== Actin, cytoplasmic 2 (I79_019066), Cricetulus griseus ==

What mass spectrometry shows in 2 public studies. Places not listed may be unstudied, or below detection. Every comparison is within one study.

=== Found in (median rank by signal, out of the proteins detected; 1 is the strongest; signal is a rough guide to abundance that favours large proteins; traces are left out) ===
  CHO-K1 cells  rank 870 of 4400 (1 study)
  CHO-K1GS cells  rank 1300 of 4700 (1 study)

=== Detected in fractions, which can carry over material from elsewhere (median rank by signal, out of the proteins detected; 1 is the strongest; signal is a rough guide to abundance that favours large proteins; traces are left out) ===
  CHO cells, subcellular fractions pooled  rank 570 of 4600 (1 study)